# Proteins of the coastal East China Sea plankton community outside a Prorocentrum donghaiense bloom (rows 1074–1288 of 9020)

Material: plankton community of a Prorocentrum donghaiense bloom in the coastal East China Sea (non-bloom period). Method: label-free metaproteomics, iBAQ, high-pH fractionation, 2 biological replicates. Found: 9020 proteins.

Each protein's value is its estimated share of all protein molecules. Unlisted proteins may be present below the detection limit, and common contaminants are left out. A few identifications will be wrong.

Rank	Id	Protein	Matched species	Amount (%)	Detected in
1074	CL27780.Contig2_All	1-141 72 494 carbohydrate esterase putative	Albugo laibachii	0.013	2/2
1075	CL5374.Contig1_All	1-200 62 661 hypothetical protein EMIHUDRAFT_442198	Emiliania huxleyi	0.013	2/2
1076	CL14050.Contig1_All	1-281 180 1022 hypothetical protein F442_18032	Phytophthora parasitica	0.013	2/2
1077	CL21985.Contig2_All	1-181 72 614 hypothetical protein GUITHDRAFT_138906	Guillardia theta	0.013	1/2
1078	Unigene473141_All			0.013	2/2
1079	Unigene17453_All	1-187 15 575 peptidyl-prolyl cis-trans isomerase	Thalassiosira pseudonana	0.013	2/2
1080	Unigene71636_All			0.013	2/2
1081	CL15066.Contig5_All	1-304 422 1333 hypothetical protein SELMODRAFT_420386	Selaginella moellendorffii	0.013	2/2
1082	CL11911.Contig3_All	1-549 67 1713 PREDICTED: T-complex protein 1 subunit alpha	Pyrus x	0.013	2/2
1083	CL4512.Contig2_All			0.013	1/2
1084	Unigene524825_All			0.013	2/2
1085	CL45261.Contig2_All			0.013	2/2
1086	CL2361.Contig10_All	1-221 2 664 mitochondrial cytochrome b2-like protein 1, partial	Karlodinium veneficum	0.013	2/2
1087	Unigene144776_All	1-91 55 327 60S ribosomal protein L37a	Chondrus crispus	0.013	2/2
1088	Unigene132743_All	1-105 3 317 hypothetical protein THAOC_09685	Thalassiosira oceanica	0.012	2/2
1089	Unigene23289_All	1-136 81 488 UBC-like protein	Coccomyxa subellipsoidea	0.012	2/2
1090	CL47058.Contig2_All	1-727 61 2241 predicted protein	Micromonas sp. RCC299	0.012	2/2
1091	Unigene159526_All	1-161 111 593 predicted protein	Physcomitrella patens	0.012	2/2
1092	Unigene460310_All	1-261 3 785 guanylate kinase	Phytophthora infestans	0.012	2/2
1093	CL9516.Contig1_All	Ribulose bisphosphate carboxylase, chloroplastic	Heterocapsa triquetra	0.012	2/2
1094	Unigene82232_All	1-77 144 374 molecular chaperone	Volvox carteri	0.012	2/2
1095	Unigene78534_All	1-237 113 823 DNA damage checkpoint protein rad24	Alexandrium fundyense	0.012	2/2
1096	Unigene460065_All			0.012	2/2
1097	Unigene456327_All_1			0.012	2/2
1098	Unigene108246_All	1-284 30 881 mitochondrial substrate carrier protein	Chlamydomonas reinhardtii	0.012	2/2
1099	CL3468.Contig3_All	1-174 65 586 hypothetical protein, partial	Prorocentrum minimum	0.012	2/2
1100	Unigene42007_All	1-141 61 483 hypothetical protein SPRG_07753	Saprolegnia parasitica	0.012	2/2
1101	Unigene157113_All	1-174 181 702 hypothetical protein EMIHUDRAFT_96168	Emiliania huxleyi	0.012	2/2
1102	Unigene102291_All	1-127 74 454 hypothetical protein THAOC_26649	Thalassiosira oceanica	0.012	2/2
1103	CL20772.Contig1_All	1-101 440 742 HopJ type III effector protein	Nannochloropsis gaditana	0.012	2/2
1104	CL67831.Contig7_All	1-409 66 1292 predicted protein	Phaeodactylum tricornutum	0.012	2/2
1105	Unigene296841_All	1-202 17 622 oxygen-evolving enhancer protein	Kryptoperidinium foliaceum	0.012	2/2
1106	CL51613.Contig1_All	1-189 249 815 hypothetical protein EMIHUDRAFT_419034	Emiliania huxleyi	0.012	2/2
1107	Unigene5390_All	1-130 110 499 hypothetical protein EMIHUDRAFT_371395, partial	Emiliania huxleyi	0.012	2/2
1108	CL4789.Contig2_All	1-513 66 1604 hypothetical protein AURANDRAFT_53694	Aureococcus anophagefferens	0.012	2/2
1109	Unigene144_All	1-156 1 468 beta-tubulin	Prorocentrum minimum	0.012	2/2
1110	CL14950.Contig1_All	1-156 129 596 Ribosomal protein L6 family protein, putative	Theobroma cacao	0.012	2/2
1111	CL1163.Contig17_All	1-353 98 1156 class II fructose-1,6-bisphosphate aldolase	Pyrocystis lunula	0.012	2/2
1112	Unigene146044_All			0.012	2/2
1113	CL68860.Contig1_All	1-245 3 737 hypothetical protein SPRG_09585	Saprolegnia parasitica	0.012	2/2
1114	Unigene625166_All			0.012	2/2
1115	CL42862.Contig2_All	1-227 113 793 PREDICTED: V-type proton ATPase subunit E-like	Nelumbo nucifera	0.012	2/2
1116	Unigene54273_All	1-209 2 628 hypothetical protein GUITHDRAFT_156322	Guillardia theta	0.012	2/2
1117	CL6109.Contig4_All			0.012	2/2
1118	CL41472.Contig1_All	1-422 3 1268 UDP glucose-starch glycosyl transferase, PPC-targeted	Guillardia theta	0.012	2/2
1119	CL2861.Contig3_All	1-490 85 1554 predicted protein	Micromonas pusilla	0.012	2/2
1120	Unigene46545_All	1-125 272 646 ATP synthase CF1 epsilon subunit	Heterocapsa triquetra	0.012	2/2
1121	Unigene43036_All	1-173 92 610 Ribosome-associated, Iojap	Nannochloropsis gaditana	0.012	2/2
1122	Unigene49358_All	1-211 89 721 FKBP type peptidylprolyl isomerase	Emiliania huxleyi	0.012	1/2
1123	CL214.Contig42_All	Ribulose bisphosphate carboxylase, chloroplastic	Heterocapsa triquetra	0.012	2/2
1124	CL59969.Contig1_All			0.012	2/2
1125	Unigene50124_All	1-115 3 347 UDP glucose-starch glycosyl transferase, PPC-targeted	Guillardia theta	0.012	2/2
1126	CL2912.Contig4_All	1-177 112 642 hypothetical protein EMIHUDRAFT_433781	Emiliania huxleyi	0.012	2/2
1127	Unigene290804_All	1-258 3 776 alpha-tubulin, partial		0.012	1/2
1128	CL9872.Contig7_All	1-632 144 2039 predicted protein	Micromonas sp. RCC299	0.012	2/2
1129	CL56667.Contig1_All	1-208 404 1027 hypothetical protein AURANDRAFT_21676	Aureococcus anophagefferens	0.012	2/2
1130	CL4433.Contig2_All	1-262 72 857 predicted protein	Micromonas sp. RCC299	0.012	2/2
1131	Unigene280573_All	1-104 79 390 hypothetical protein, partial	Prorocentrum minimum	0.012	2/2
1132	Unigene461018_All			0.012	2/2
1133	CL2361.Contig8_All	1-432 357 1652 mitochondrial cytochrome b2-like protein 1, partial	Karlodinium veneficum	0.012	2/2
1134	CL14817.Contig4_All	1-72 3 218 light harvesting protein	Emiliania huxleyi	0.012	1/2
1135	CL14766.Contig1_All	1-206 25 642 light-harvesting protein, partial	Symbiodinium sp. C3	0.012	2/2
1136	Unigene119349_All	1-246 5 742 light-harvesting protein, partial	Symbiodinium sp. C3	0.012	2/2
1137	Unigene49995_All	1-180 44 583 light harvesting protein	Emiliania huxleyi	0.012	2/2
1138	CL35178.Contig5_All	1-689 39 2105 predicted protein	Micromonas sp. RCC299	0.012	2/2
1139	CL225.Contig3_All	1-642 89 2014 predicted protein	Ostreococcus lucimarinus	0.012	2/2
1140	CL30153.Contig2_All		Symbiodinium sp. C3	0.012	2/2
1141	Unigene117040_All	1-211 332 964 chloroplast CGE2	Physcomitrella patens	0.012	2/2
1142	Unigene57142_All			0.012	2/2
1143	Unigene120510_All	1-144 57 488 predicted protein	Phaeodactylum tricornutum	0.012	2/2
1144	Unigene88709_All	1-184 2 553 glyceraldehyde-3-phosphate dehydrogenase, partial	Isochrysis galbana	0.012	2/2
1145	CL20972.Contig1_All	1-183 40 588 RL18a, ribosomal protein 18a 60S large ribosomal subunit	Thalassiosira pseudonana	0.012	2/2
1146	Unigene121176_All	1-325 3 977 hypothetical protein GUITHDRAFT_97111	Guillardia theta	0.012	2/2
1147	CL21738.Contig1_All	1-186 43 600 ribosomal protein S7	Pyropia haitanensis	0.012	2/2
1148	Unigene543133_All	1-212 55 690 Ras-like protein Rab-2-B	Saprolegnia parasitica	0.012	2/2
1149	Unigene176568_All	1-326 178 1155 predicted protein	Micromonas sp. RCC299	0.012	2/2
1150	Unigene244774_All		Karlodinium veneficum	0.012	2/2
1151	Unigene30661_All	1-111 96 428 PREDICTED: 60S acidic ribosomal protein P1	Musa acuminata	0.012	2/2
1152	CL2390.Contig2_All	1-375 32 1156 hypothetical protein THAOC_13085	Thalassiosira oceanica	0.012	2/2
1153	Unigene289223_All	1-206 9 626 hypothetical protein THAOC_08587	Thalassiosira oceanica	0.012	2/2
1154	CL28978.Contig1_All	1-237 144 854 PREDICTED: uncharacterized protein LOC100500011 isoform X1	Glycine max	0.012	2/2
1155	Unigene176550_All			0.012	2/2
1156	Unigene467437_All			0.012	2/2
1157	Unigene141257_All			0.012	2/2
1158	Unigene64865_All	1-262 1 786 50S ribosomal protein L3	Zea mays	0.012	2/2
1159	Unigene3433_All	1-156 145 612 DIX domain containing protein	Nannochloropsis gaditana	0.012	2/2
1160	CL68889.Contig3_All	1-209 2 628 predicted protein	Hordeum vulgare	0.012	2/2
1161	Unigene111720_All	1-92 2 277 large subunit ribosomal protein L32e, cytoplasmic	Guillardia theta	0.012	2/2
1162	Unigene45961_All	1-192 305 880 photosystem I assembly protein ycf4 (chloroplast)	Eutreptia viridis	0.012	2/2
1163	CL31826.Contig4_All	1-639 116 2032 hypothetical protein GUITHDRAFT_165730	Guillardia theta	0.012	2/2
1164	Unigene44166_All	1-275 21 845 chloroplast photosystem I subunit XI	Heterocapsa triquetra	0.012	2/2
1165	CL57365.Contig2_All	1-323 180 1148 hypothetical protein GUITHDRAFT_95930	Guillardia theta	0.012	2/2
1166	Unigene100993_All	1-156 117 584 Thylakoid lumenal 15 kDa protein, chloroplast precursor (p15)	Ectocarpus siliculosus	0.012	2/2
1167	CL9872.Contig5_All	1-452 1 1356 hypothetical protein CHLREDRAFT_181014	Chlamydomonas reinhardtii	0.012	2/2
1168	CL53758.Contig2_All			0.012	2/2
1169	Unigene80_All	1-259 16 792 light-harvesting protein, partial	Symbiodinium sp. C3	0.012	2/2
1170	CL11504.Contig7_All	1-149 84 530 Ribosomal protein L28e	Nannochloropsis gaditana	0.011	2/2
1171	CL16636.Contig2_All	1-324 76 1047 hypothetical protein THAOC_16090, partial	Thalassiosira oceanica	0.011	2/2
1172	CL5970.Contig2_All	1-220 4 663 hypothetical protein SPRG_12260	Saprolegnia parasitica	0.011	2/2
1173	CL39377.Contig5_All	1-252 41 796 ATP synthase delta chain	Prorocentrum minimum	0.011	2/2
1174	Unigene174238_All	1-114 73 414 unknown	Oxyrrhis marina	0.011	2/2
1175	CL30828.Contig3_All	1-166 14 511 predicted protein	Physcomitrella patens	0.011	2/2
1176	CL20042.Contig1_All	1-263 81 869 predicted protein	Phaeodactylum tricornutum	0.011	2/2
1177	Unigene59296_All		Brassica napus	0.011	2/2
1178	CL28.Contig14_All	1-306 75 992 hypothetical protein AURANDRAFT_55209	Aureococcus anophagefferens	0.011	2/2
1179	Unigene117587_All			0.011	2/2
1180	Unigene46326_All	1-183 190 738 predicted protein	Phaeodactylum tricornutum	0.011	2/2
1181	Unigene55896_All	1-172 3 518 unnamed protein product	Chondrus crispus	0.011	2/2
1182	CL20648.Contig3_All	1-274 95 916 hypothetical protein THAOC_04462	Thalassiosira oceanica	0.011	2/2
1183	CL68839.Contig8_All	Histone H3	Griffithsia japonica	0.011	1/2
1184	CL54214.Contig2_All	1-130 666 1055 Nucleotide-binding, alpha-beta plait	Ostreococcus tauri	0.011	2/2
1185	Unigene357328_All			0.011	2/2
1186	Unigene179627_All	1-153 122 580 hypothetical protein AURANDRAFT_64241	Aureococcus anophagefferens	0.011	2/2
1187	Unigene52694_All	1-247 24 764 uncharacterized protein LOC100273347	Zea mays	0.011	2/2
1188	CL5180.Contig5_All	1-540 25 1644 hypothetical protein EMIHUDRAFT_252078	Emiliania huxleyi	0.011	2/2
1189	Unigene68801_All	1-659 288 2264 predicted protein	Phaeodactylum tricornutum	0.011	2/2
1190	CL5834.Contig3_All	1-428 150 1433 26S proteasome non-ATPase regulatory subunit 12, putative	Phytophthora infestans	0.011	2/2
1191	Unigene89702_All	1-134 328 729 hypothetical protein VOLCADRAFT_107104	Volvox carteri	0.011	2/2
1192	CL42406.Contig2_All	1-97 45 335 plastid glyceraldehyde-3-phosphate dehydrogenase protein precursor	Karenia brevis	0.011	2/2
1193	CL17175.Contig3_All	1-349 111 1157 PREDICTED: FAM10 family protein At4g22670-like isoform X1	Citrus sinensis	0.011	2/2
1194	Unigene154151_All			0.011	2/2
1195	Unigene68986_All	1-209 39 665 predicted protein	Hordeum vulgare	0.011	2/2
1196	Unigene137706_All	1-356 381 1448 hypothetical protein THAOC_18390	Thalassiosira oceanica	0.011	2/2
1197	CL7553.Contig1_All	1-147 48 488 60S ribosomal protein L23A	Morus notabilis	0.011	2/2
1198	Unigene59937_All	1-132 3 398 chloroplast transketolase	Heterocapsa triquetra	0.011	2/2
1199	CL2393.Contig5_All	1-188 109 672 60S ribosomal protein, partial	Prorocentrum minimum	0.011	2/2
1200	CL28721.Contig2_All			0.011	2/2
1201	Unigene41253_All	1-410 126 1355 hypothetical protein EMIHUDRAFT_104158	Emiliania huxleyi	0.011	2/2
1202	CL2567.Contig18_All	1-500 61 1560 predicted protein	Micromonas sp. RCC299	0.011	2/2
1203	Unigene57626_All	1-339 25 1041 glyceraldehyde 3-phosphate	Nannochloropsis gaditana	0.011	2/2
1204	Unigene179439_All	1-172 82 597 unknown	Pfiesteria piscicida	0.011	2/2
1205	Unigene188391_All	1-413 1 1239 aspartate aminotransferase	Nannochloropsis gaditana	0.011	2/2
1206	CL2606.Contig3_All	1-308 59 982 cysteine protease 1	Noctiluca scintillans	0.011	2/2
1207	Unigene100721_All	1-152 167 622 hypothetical protein SPRG_03056	Saprolegnia parasitica	0.011	2/2
1208	Unigene619685_All	1-134 60 461 ribosomal protein L26	Karlodinium veneficum	0.011	2/2
1209	Unigene12123_All	1-162 3 488 hypothetical protein AALP_AA6G166200	Arabis alpina	0.011	2/2
1210	CL15655.Contig5_All	1-200 17 616 putative plastid light harvesting protein isoform 35	Aureococcus anophagefferens	0.011	2/2
1211	CL1138.Contig2_All	1-241 66 788 hypothetical protein EMIHUDRAFT_224376	Emiliania huxleyi	0.011	2/2
1212	CL5827.Contig3_All	1-56 20 187 hypothetical protein GUITHDRAFT_153650	Guillardia theta	0.011	2/2
1213	CL20119.Contig4_All	1-114 2 343 hypothetical protein EMIHUDRAFT_415402	Emiliania huxleyi	0.011	2/2
1214	Unigene148905_All			0.011	2/2
1215	Unigene176598_All	1-162 95 580 canine-like rab-type small G protein	Thalassiosira pseudonana	0.011	2/2
1216	CL19327.Contig6_All	1-153 65 523 PREDICTED: calmodulin-3	Brachypodium distachyon	0.011	2/2
1217	Unigene88487_All	1-91 11 283 hypothetical protein GUITHDRAFT_150806, partial	Guillardia theta	0.011	2/2
1218	Unigene106466_All	1-186 43 600 predicted protein	Physcomitrella patens	0.011	2/2
1219	CL4955.Contig4_All	1-101 80 382 histone-like protein	Noctiluca scintillans	0.011	2/2
1220	Unigene454636_All			0.011	2/2
1221	CL65566.Contig2_All	1-105 88 402 H+-or Na+-translocating f-type, v-type and A-type ATPase superfamily	Micromonas sp. RCC299	0.011	2/2
1222	CL26290.Contig1_All			0.011	2/2
1223	Unigene174763_All	1-115 21 365 hypothetical protein THAOC_09147	Thalassiosira oceanica	0.011	2/2
1224	Unigene7148_All	1-235 121 825 manganese superoxide dismutase	Noctiluca scintillans	0.011	2/2
1225	Unigene172470_All	1-171 135 647 hypothetical protein THAOC_09864	Thalassiosira oceanica	0.011	2/2
1226	Unigene145712_All	1-149 35 481 40S ribosomal S14	Prorocentrum minimum	0.011	2/2
1227	Unigene5372_All	1-151 14 466 hypothetical protein EMIHUDRAFT_109609	Emiliania huxleyi	0.011	2/2
1228	CL2039.Contig3_All	1-652 63 2018 hypothetical protein SORBIDRAFT_06g028450	Sorghum bicolor	0.011	2/2
1229	Unigene69853_All			0.011	2/2
1230	Unigene42420_All	1-485 758 2212 hypothetical protein GUITHDRAFT_156049	Guillardia theta	0.011	2/2
1231	Unigene128992_All			0.01	2/2
1232	CL20889.Contig1_All	1-255 117 881 light-harvesting protein, partial	Symbiodinium sp. C3	0.01	2/2
1233	CL17824.Contig2_All	1-317 31 981 hypothetical protein F775_31174	Aegilops tauschii	0.01	2/2
1234	Unigene81368_All	1-96 136 423 hypothetical protein CHLNCDRAFT_36600	Chlorella variabilis	0.01	2/2
1235	CL45693.Contig2_All	1-422 2 1267 fibrocystin-L-like protein	Chlamydomonas reinhardtii	0.01	2/2
1236	CL15340.Contig1_All	1-330 26 1015 hypothetical protein GUITHDRAFT_162740	Guillardia theta	0.01	2/2
1237	Unigene78637_All	1-182 472 1017 unknown	Heterocapsa rotundata	0.01	2/2
1238	Unigene20525_All	1-82 2 247 chloroplast cytochrome c6	Heterocapsa triquetra	0.01	2/2
1239	Unigene169882_All	1-484 38 1489 hypothetical protein GUITHDRAFT_156771	Guillardia theta	0.01	2/2
1240	CL14620.Contig1_All	1-375 33 1157 NADP-dependent chloroplast glyceraldehyde-3-phosphate dehydrogenase	Prymnesium parvum	0.01	2/2
1241	Unigene39710_All	1-411 119 1351 phosphoglycerate kinase	Heterocapsa triquetra	0.01	2/2
1242	CL4848.Contig1_All	1-707 76 2196 predicted protein	Micromonas sp. RCC299	0.01	2/2
1243	Unigene177365_All	1-385 3 1157 phosphoribulokinase	Phaeodactylum tricornutum	0.01	2/2
1244	CL63984.Contig2_All	1-202 246 851 conserved unknown protein	Ectocarpus siliculosus	0.01	2/2
1245	Unigene30453_All	1-123 47 415 ribosomal protein l14	Nannochloropsis gaditana	0.01	2/2
1246	CL15597.Contig1_All	1-886 133 2790 hypothetical protein SELMODRAFT_133937	Selaginella moellendorffii	0.01	2/2
1247	Unigene192909_All	1-205 8 622 unnamed protein product	Albugo candida	0.01	2/2
1248	Unigene33119_All	1-114 6 347 unknown	Oxyrrhis marina	0.01	2/2
1249	Unigene498689_All	1-108 19 342 hypothetical protein THAOC_32299	Thalassiosira oceanica	0.01	2/2
1250	Unigene348753_All			0.01	2/2
1251	Unigene354278_All	1-148 1 444 hypothetical protein THAOC_01144	Thalassiosira oceanica	0.01	2/2
1252	CL37156.Contig1_All	1-70 33 242 40S ribosomal protein S28	Oxyrrhis marina	0.01	2/2
1253	Unigene137105_All	1-369 2 1108 plastid protein NAP50	Alexandrium affine	0.01	2/2
1254	CL40050.Contig2_All	1-223 63 731 hypothetical protein, variant	Aphanomyces astaci	0.01	2/2
1255	CL62508.Contig2_All	1-213 75 713 predicted protein	Thalassiosira pseudonana	0.01	2/2
1256	CL62823.Contig2_All	1-369 87 1193 conserved hypothetical protein	Phytophthora infestans	0.01	2/2
1257	CL41865.Contig1_All	1-170 21 530 hypothetical protein CICLE_v10012805mg	Citrus clementina	0.01	2/2
1258	CL1329.Contig4_All	1-358 220 1293 chloroplast soluble peridinin-chlorophyll a-binding protein precursor	Symbiodinium sp. clade B isolate SSPe	0.01	2/2
1259	Unigene99119_All	1-334 55 1056 PREDICTED: GDP-mannose 4,6-dehydratase-like, partial	Cucumis sativus	0.01	2/2
1260	Unigene117962_All	1-771 376 2688 pyruvate phosphate dikinase (PPDK) / phosphoenolpyruvate synthase	Galdieria sulphuraria	0.01	2/2
1261	CL14614.Contig6_All	1-297 44 934 PREDICTED: mediator of RNA polymerase II transcription subunit 36a-like	Cucumis sativus	0.01	2/2
1262	Unigene504501_All			0.01	2/2
1263	Unigene184820_All	1-488 93 1556 predicted protein	Physcomitrella patens	0.01	2/2
1264	Unigene422557_All	1-112 1 336 hypothetical protein THAPSDRAFT_24769	Thalassiosira pseudonana	0.01	1/2
1265	CL24515.Contig3_All	1-524 1 1572 choline dehydrogenase	Phytophthora parasitica	0.01	2/2
1266	CL32804.Contig1_All	1-239 114 830 predicted protein	Physcomitrella patens	0.01	2/2
1267	CL40982.Contig2_All	1-208 33 656 fucoxanthin chlorophyll a/c binding protein	Cyclotella cryptica	0.01	2/2
1268	CL35014.Contig2_All			0.01	2/2
1269	CL58653.Contig2_All	1-344 198 1229 33kDa oxygen evolving protein of photosystem II	Eutreptiella gymnastica	0.01	2/2
1270	Unigene149386_All	1-74 73 294 phycoerythrin alpha-subunit 1-2	Rhodomonas minuta	0.01	2/2
1271	Unigene167561_All	1-171 84 596 hypothetical protein SPRG_07657	Saprolegnia parasitica	0.01	2/2
1272	CL51678.Contig1_All	1-525 237 1811 hypothetical protein F443_19317	Phytophthora parasitica	0.01	2/2
1273	Unigene135674_All	1-59 20 196 hypothetical protein GUITHDRAFT_153377	Guillardia theta	0.01	1/2
1274	Unigene39892_All	1-112 94 429 ribosomal protein, partial	Pteris vittata	0.01	2/2
1275	Unigene137408_All	1-648 16 1959 hypothetical protein THAOC_16293	Thalassiosira oceanica	0.01	2/2
1276	CL16161.Contig2_All	1-330 346 1335 PREDICTED: eukaryotic translation initiation factor 3 subunit M {ECO:0000255	Nicotiana tomentosiformis	0.01	2/2
1277	CL7475.Contig3_All	1-247 131 871 unknown	Picea sitchensis	0.01	2/2
1278	Unigene685459_All	1-117 2 352 40S ribosomal protein S13	Aphanomyces invadans	0.01	2/2
1279	Unigene78564_All	1-239 52 768 DNA damage checkpoint protein rad24	Alexandrium fundyense	0.01	2/2
1280	Unigene452615_All	1-147 74 514 hypothetical protein SDRG_01654	Saprolegnia diclina	0.01	1/2
1281	Unigene451625_All			0.01	2/2
1282	CL36083.Contig2_All	1-588 101 1864 hypothetical protein CHLNCDRAFT_138791	Chlorella variabilis	0.01	2/2
1283	Unigene63171_All	1-208 78 701 GTP-binding nuclear protein Ran	Galdieria sulphuraria	0.0099	2/2
1284	CL14835.Contig5_All	1-309 94 1020 hypothetical protein EMIHUDRAFT_430738	Emiliania huxleyi	0.0099	2/2
1285	CL20587.Contig4_All	1-511 10 1542 predicted protein	Ostreococcus lucimarinus	0.0099	2/2
1286	Unigene314128_All	1-221 6 668 member of fucoxanthin chlorophyll a/c family, lhca clade	Thalassiosira pseudonana	0.0099	2/2
1287	Unigene445361_All			0.0099	2/2
1288	Unigene541457_All	1-189 1 567 50S ribosomal protein L6e	Saprolegnia diclina	0.0099	2/2